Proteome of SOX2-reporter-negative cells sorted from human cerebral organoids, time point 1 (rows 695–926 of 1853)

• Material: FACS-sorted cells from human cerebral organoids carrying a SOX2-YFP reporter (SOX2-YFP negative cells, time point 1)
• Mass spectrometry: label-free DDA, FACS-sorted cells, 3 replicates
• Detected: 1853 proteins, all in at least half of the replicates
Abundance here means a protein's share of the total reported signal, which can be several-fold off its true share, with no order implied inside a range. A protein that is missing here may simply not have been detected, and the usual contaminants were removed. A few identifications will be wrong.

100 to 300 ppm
• ACADM, Medium-chain specific acyl-CoA dehydrogenase, mitochondrial
• ACTL6A, Actin-like protein 6A
• ADAR, Double-stranded RNA-specific adenosine deaminase
• AK1, Adenylate kinase isoenzyme 1
• AKR7A2, Aflatoxin B1 aldehyde reductase member 2
• ALDH18A1, Delta-1-pyrroline-5-carboxylate synthase
• ALDH1B1, Aldehyde dehydrogenase X, mitochondrial
• AP2A1, AP-2 complex subunit alpha-1
• ARCN1, Coatomer subunit delta
• ATP2A2, Sarcoplasmic/endoplasmic reticulum calcium ATPase 2
• ATP5F1D, ATP synthase F(1) complex subunit delta, mitochondrial
• ATP5ME, ATP synthase F(0) complex subunit e, mitochondrial
• BLMH, Bleomycin hydrolase
• C1QBP, Complement component 1 Q subcomponent-binding protein, mitochondrial
• CAP1, Adenylyl cyclase-associated protein 1
• CAPNS1, Calpain small subunit 1
• CDK6, Cyclin-dependent kinase 6
• CHCHD2/CHCHD2P9, Coiled-coil-helix-coiled-coil-helix domain-containing protein 2
• CLIC4, Chloride intracellular channel protein 4
• CNBP, CCHC-type zinc finger nucleic acid binding protein
• COPS4, COP9 signalosome complex subunit 4
• COPZ1, Coatomer subunit zeta-1
• COX4I1, Cytochrome c oxidase subunit 4 isoform 1, mitochondrial
• COX7A2, Cytochrome c oxidase subunit 7A2, mitochondrial
• CPSF6, Cleavage and polyadenylation specificity factor subunit 6
• CTBP1, C-terminal-binding protein 1
• CTPS1, CTP synthase 1
• CTSB, Cathepsin B
• CUTA, Protein CutA
• DPY30, Protein dpy-30 homolog
• DPYSL4, Dihydropyrimidinase-related protein 4
• DYNLRB1/DYNLRB2, Dynein light chain roadblock-type 1
• EIF1AX/EIF1AY, Eukaryotic translation initiation factor 1A, X-chromosomal
• EIF2S3/EIF2S3B, Eukaryotic translation initiation factor 2 subunit 3
• EIF3D, Eukaryotic translation initiation factor 3 subunit D
• EIF3F, Eukaryotic translation initiation factor 3 subunit F
• EIF3G, Eukaryotic translation initiation factor 3 subunit G
• EIF3L, Eukaryotic translation initiation factor 3 subunit L
• EIF6, Eukaryotic translation initiation factor 6
• ELOB, Elongin-B
• ERLIN2, Erlin-2
• ETF1, Eukaryotic peptide chain release factor subunit 1
• ETFA, Electron transfer flavoprotein subunit alpha, mitochondrial
• ETFB, Electron transfer flavoprotein subunit beta
• FAU, Ubiquitin-like FUBI-ribosomal protein eS30 fusion protein
• FDFT1, Squalene synthase
• GALM, Galactose mutarotase
• GNS, N-acetylglucosamine-6-sulfatase
• HDLBP, Vigilin
• HIBCH, 3-hydroxyisobutyryl-CoA hydrolase, mitochondrial
• HINT2, Adenosine 5'-monophosphoramidase HINT2
• HMGCS1, Hydroxymethylglutaryl-CoA synthase, cytoplasmic
• IDI1, Isopentenyl-diphosphate Delta-isomerase 1
• KARS1, Lysine--tRNA ligase
• LASP1, LIM and SH3 domain protein 1
• LRP1, Prolow-density lipoprotein receptor-related protein 1
• LRRC47, Leucine-rich repeat-containing protein 47
• LSS, Lanosterol synthase
• LUC7L3, Luc7-like protein 3
• MARCKS, Myristoylated alanine-rich C-kinase substrate
• MCM4, DNA replication licensing factor MCM4
• MPST, 3-mercaptopyruvate sulfurtransferase
• MRTO4, mRNA turnover protein 4 homolog
• MSH6, DNA mismatch repair protein Msh6
• MT-CO2, Cytochrome c oxidase subunit 2
• NOP56, Nucleolar protein 56
• NOP58, Nucleolar protein 58
• NSFL1C, NSFL1 cofactor p47
• NUDC, Nuclear migration protein nudC
• NUP93, Nuclear pore complex protein Nup93
• PDHB, Pyruvate dehydrogenase E1 component subunit beta, mitochondrial
• PFAS, Phosphoribosylformylglycinamidine synthase
• PFDN2, Prefoldin subunit 2
• PGM1, Phosphoglucomutase-1
• PLEC, Plectin
• PMPCB, Mitochondrial-processing peptidase subunit beta
• PPP1CA, Serine/threonine-protein phosphatase PP1-alpha catalytic subunit
• PRPS1, Ribose-phosphate pyrophosphokinase 1
• PRRX1, Paired mesoderm homeobox protein 1
• PSMB4, Proteasome subunit beta type-4
• PSMB6, Proteasome subunit beta type-6
• PSMC1, 26S proteasome regulatory subunit 4
• PYCR1, Pyrroline-5-carboxylate reductase 1, mitochondrial
• PYGB, Glycogen phosphorylase, brain form
• QARS1, Glutamine--tRNA ligase
• QKI, KH domain-containing RNA-binding protein QKI
• RAB10, Ras-related protein Rab-10
• RAC1/RAC2, Ras-related C3 botulinum toxin substrate 1
• RBM3, RNA-binding protein 3
• RPL35, Large ribosomal subunit protein uL29
• RPL36, Large ribosomal subunit protein eL36
• RPS23, Small ribosomal subunit protein uS12
• RRM1, Ribonucleoside-diphosphate reductase large subunit
• SEC31A, Protein transport protein Sec31A
• SELENBP1, Methanethiol oxidase
• SEPTIN6, Septin-6
• SFXN1, Sideroflexin-1
• SKP1, S-phase kinase-associated protein 1
• SLC25A11, Mitochondrial 2-oxoglutarate/malate carrier protein
• SMARCE1, SWI/SNF-related matrix-associated actin-dependent regulator of chromatin subfamily E member 1
• SMC3, Structural maintenance of chromosomes protein 3
• SNRPB2, U2 small nuclear ribonucleoprotein B''
• SNRPD1, Small nuclear ribonucleoprotein Sm D1
• SON, Protein SON
• SRI, Sorcin
• SRRT, Serrate RNA effector molecule homolog
• SSR4, Translocon-associated protein subunit delta
• STMN2, Stathmin-2
• STT3A, Dolichyl-diphosphooligosaccharide--protein glycosyltransferase subunit STT3A
• SUMO1P1/SUMO1, Small ubiquitin-related modifier 5
• TAF15, TATA-binding protein-associated factor 2N
• TCERG1, Transcription elongation regulator 1
• TIAL1, Nucleolysin TIAR
• TMED7, Transmembrane emp24 domain-containing protein 7
• TNPO1, Transportin-1
• TOP1, DNA topoisomerase 1
• TP53BP1, TP53-binding protein 1
• TPD52L2, Tumor protein D54
• TRA2A, Transformer-2 protein homolog alpha
• TRMT112, Multifunctional methyltransferase subunit TRM112-like protein
• TTN, Titin
• TXNL1, Thioredoxin-like protein 1
• TXNRD1, Thioredoxin reductase 1, cytoplasmic
• UBE2I, SUMO-conjugating enzyme UBC9
• USP14, Ubiquitin carboxyl-terminal hydrolase 14
• YLPM1, YLP motif-containing protein 1

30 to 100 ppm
• AASDHPPT, L-aminoadipate-semialdehyde dehydrogenase-phosphopantetheinyl transferase
• ABRACL, Costars family protein ABRACL
• ACAT1, Acetyl-CoA acetyltransferase, mitochondrial
• ACSL3/ACSL4, Fatty acid CoA ligase Acsl3
• AHSA1, Activator of 90 kDa heat shock protein ATPase homolog 1
• ATAD3A/ATAD3C, ATPase family AAA domain-containing protein 3A
• CAPN1, Calpain-1 catalytic subunit
• CARM1, Histone-arginine methyltransferase CARM1
• CHCHD3, MICOS complex subunit MIC19
• COL3A1, Collagen alpha-1(III) chain
• COX5B, Cytochrome c oxidase subunit 5B, mitochondrial
• CPSF7, Cleavage and polyadenylation specificity factor subunit 7
• CTBP2, C-terminal-binding protein 2
• CTNNA1, Catenin alpha-1
• CYCS, Cytochrome c
• DCTN1, Dynactin subunit 1
• DLST, Dihydrolipoyllysine-residue succinyltransferase component of 2-oxoglutarate dehydrogenase complex, mitochondrial
• DNAJB11, DnaJ homolog subfamily B member 11
• DNM1L, Dynamin-1-like protein
• DNM2, Dynamin-2
• DYNC1I2, Cytoplasmic dynein 1 intermediate chain 2
• EARS2, Nondiscriminating glutamyl-tRNA synthetase EARS2, mitochondrial
• EIF3H, Eukaryotic translation initiation factor 3 subunit H
• EIF4A2, Eukaryotic initiation factor 4A-II
• ELOC, Elongin-C
• ENAH, Protein enabled homolog
• EPB41L2, Band 4.1-like protein 2
• EPRS1, Bifunctional glutamate/proline--tRNA ligase
• ERP44, Endoplasmic reticulum resident protein 44
• ESYT1, Extended synaptotagmin-1
• EWSR1, RNA-binding protein EWS
• FARSB, Phenylalanine--tRNA ligase beta subunit
• FHL1, Four and a half LIM domains protein 1
• FKBP1A, Peptidyl-prolyl cis-trans isomerase FKBP1A
• FKBP7, Peptidyl-prolyl cis-trans isomerase FKBP7
• GFAP, Glial fibrillary acidic protein
• GNAS, Guanine nucleotide-binding protein G(s) subunit alpha isoforms short
• GOT1, Aspartate aminotransferase, cytoplasmic
• GSPT1, Eukaryotic peptide chain release factor GTP-binding subunit ERF3A
• HMGN1, Non-histone chromosomal protein HMG-14
• INA, Alpha-internexin
• IQGAP1, Ras GTPase-activating-like protein IQGAP1
• ITGB1, Integrin beta-1
• ITPA, Inosine triphosphate pyrophosphatase
• KRAS, GTPase KRas
• LARS1, Leucine--tRNA ligase, cytoplasmic
• LBR, Delta(14)-sterol reductase LBR
• LTA4H, Leukotriene A-4 hydrolase
• MARS1, Methionine--tRNA ligase, cytoplasmic
• MCM5, DNA replication licensing factor MCM5
• MCRIP1, Mapk-regulated corepressor-interacting protein 1
• MEX3D, RNA-binding protein MEX3D
• MLEC, Malectin
• MYG1, MYG1 exonuclease
• NCAM1, Neural cell adhesion molecule 1
• NDUFS1, NADH-ubiquinone oxidoreductase 75 kDa subunit, mitochondrial
• NPM3, Nucleoplasmin-3
• PAPSS1, Bifunctional 3'-phosphoadenosine 5'-phosphosulfate synthase 1
• PCMT1, Protein-L-isoaspartate(D-aspartate) O-methyltransferase
• PDCD5, Programmed cell death protein 5
• PDCD6IP, Programmed cell death 6-interacting protein
• PDS5B, Sister chromatid cohesion protein PDS5 homolog B
• PFDN4, Prefoldin subunit 4
• PFDN6, Prefoldin subunit 6
• PFKM, ATP-dependent 6-phosphofructokinase, muscle type
• PGRMC2, Membrane-associated progesterone receptor component 2
• POLR2B, DNA-directed RNA polymerase II subunit RPB2
• PPA1, Inorganic pyrophosphatase
• PPP5C, Serine/threonine-protein phosphatase 5
• PRKAR1A, cAMP-dependent protein kinase type I-alpha regulatory subunit
• PSMD5, 26S proteasome non-ATPase regulatory subunit 5
• PSMD6, 26S proteasome non-ATPase regulatory subunit 6
• PSME3, Proteasome activator complex subunit 3
• PTGR1, Prostaglandin reductase 1
• RAB18, Ras-related protein Rab-18
• RANGAP1, Ran GTPase-activating protein 1
• RBBP7, Histone-binding protein RBBP7
• RBFOX1/RBFOX2, RNA binding protein fox-1 homolog 1
• RPL18, Large ribosomal subunit protein eL18
• RPL19, Large ribosomal subunit protein eL19
• RPL34, Large ribosomal subunit protein eL34
• RPS15, Small ribosomal subunit protein uS19
• RPS27, Small ribosomal subunit protein eS27
• SAP18, Histone deacetylase complex subunit SAP18
• SART3, Spliceosome associated factor 3, U4/U6 recycling protein
• SCRN1, Secernin-1
• SEC23A, Protein transport protein Sec23A
• SERPINB6, Serpin B6
• SF3A2, Splicing factor 3A subunit 2
• SF3B5, Splicing factor 3B subunit 5
• SMARCB1, SWI/SNF-related matrix-associated actin-dependent regulator of chromatin subfamily B member 1
• SNCG, Gamma-synuclein
• SNX6, Sorting nexin-6
• SRP68, Signal recognition particle subunit SRP68
• SSBP1, Single-stranded DNA-binding protein, mitochondrial
• TFG, Protein TFG
• TMED9, Transmembrane emp24 domain-containing protein 9
• UBAP2L, Ubiquitin-associated protein 2-like
• UBE2L3, Ubiquitin-conjugating enzyme E2 L3
• UBE2V2, Ubiquitin-conjugating enzyme E2 variant 2
• UBQLN4, Ubiquilin-4
• UBXN1, UBX domain-containing protein 1
• UFM1, Ubiquitin-fold modifier 1
• UGP2, UTP--glucose-1-phosphate uridylyltransferase
• UNC119B, Protein unc-119 homolog B
• YARS1, Tyrosine--tRNA ligase, cytoplasmic